Title: Plasmodium falciparum PF3D7_1441400 (FACT complex subunit SSRP1)

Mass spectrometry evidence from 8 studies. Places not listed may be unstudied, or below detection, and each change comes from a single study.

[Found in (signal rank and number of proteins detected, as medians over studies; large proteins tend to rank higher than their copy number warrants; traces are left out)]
- gametocytes — rank 270 of 4300 (1 study)
- cultured cells (Plasmodium falciparum with Homo sapiens) — rank 220 of 2500 (1 study)
- asexual blood stage (Plasmodium falciparum with Homo sapiens) — rank 480 of 5900 (1 study)
- cultured cells — rank 440 of 3500 (3 studies, 280 to 480)
- stage V gametocytes — rank 360 of 2300 (1 study)

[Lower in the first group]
- GID1 knockout vs wild type — Plasmodium falciparum parasites in cultured human red blood cells, whole cell lysate — 1.6x (n=5)
- GID2 knockout vs wild type — Plasmodium falciparum parasites in cultured human red blood cells, whole cell lysate — 1.6x (n=5)
- DPL deletion vs wild type, day 9 — Plasmodium falciparum IGP2 gametocytes in cultured human red blood cells — 1.7x (n=4)
- DPL deletion vs wild type, day 12 — Plasmodium falciparum IGP2 gametocytes in cultured human red blood cells — 2.7x (n=4)

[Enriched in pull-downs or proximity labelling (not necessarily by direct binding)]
- BDP1-GFP pull-down vs control beads — GFP-trap pull-downs from nuclear extract of mixed-stage asexual Plasmodium falciparum 3D7 parasites — 2.1x (n=4)
- PF3D7_1451200-GFP pull-down vs control beads — GFP-trap pull-downs from nuclear extract of mixed-stage asexual Plasmodium falciparum 3D7 parasites — 2.9x (n=4)
- Pfs230-FLAG pull-down vs wild-type (untagged) pull-down — anti-FLAG pull-downs from stage V gametocytes of Plasmodium falciparum NF54/iGP2 — 2.1x (n=3)